# Intracellular polar metabolites of human BT-474 breast cancer cells after 24 h DMSO vehicle (HILIC, positive ion mode)

BT-474 human HER2-amplified breast cancer cells were cultured in RPMI-1640 with dialyzed serum and treated with DMSO alone for 24 h. The cells were then washed and extracted with cold 80% methanol. Amino acids, nucleotides, cofactors and acylcarnitines were measured by targeted HILIC LC-MS/MS in positive ion mode. These cells are the vehicle controls for an LW6 dose series.

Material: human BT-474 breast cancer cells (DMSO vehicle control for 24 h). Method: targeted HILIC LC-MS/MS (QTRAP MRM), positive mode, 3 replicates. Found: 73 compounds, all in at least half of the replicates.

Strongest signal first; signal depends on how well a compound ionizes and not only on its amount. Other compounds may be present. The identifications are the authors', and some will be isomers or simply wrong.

• Pyroglutamic acid
• Glutathione
• CAR 2:0
• Alanine
• ATP
• CAR 3:0
• CAR 4:0
• NAD+
• Methionine
• Glutamine
• CAR 5:0
• ADP
• Isoleucine
• Tyrosine
• Asparagine
• Glycine
• Serine
• Ornithine
• Carnitine
• Tryptophan
• Leucine
• Proline
• Choline
• Pantothenic acid
• Valine
• Thiamine
• Biotin
• GABA
• Lysine
• Threonine
• Nicotinamide
• Urea
• CAR 16:0
• Acetyl-CoA
• Cytidine
• Pyridoxine
• CAR 18:1
• CAR 14:0
• CAR 6:0
• NADH
• CAR 18:0
• CAR 16:1
• Citrulline
• Guanosine
• Inosine
• Histidine
• Guanine
• CAR 14:1
• Cysteine
• CAR 12:0
• CAR 8:0
• beta-Alanine
• CAR 22:1
• CAR 20:1
• CAR 17:0
• CAR 10:0
• Adenine
• Ethanolamine
• CAR 15:0
• Myristoyl-CoA
• Malonyl-CoA
• CAR 12:1
• CAR 17:1
• Folic acid
• CAR 13:0
• CAR 9:0
• 4-Aminobenzoic acid
• CAR 11:0
• CAR 1:0
• Thymidine
• Formyl-CoA
• Cyanocobalamin
• Methylcobalamin

Glutathione, ATP, NAD+ and acetylcarnitine rank high, as expected for actively growing cells, along with a broad series of short- and long-chain acylcarnitines. Pyroglutamic acid partly forms from glutamine and glutamate in the ion source, so its top rank likely overstates its true level. Because MRM signal depends on each compound's ionization, ranks across molecules are approximate.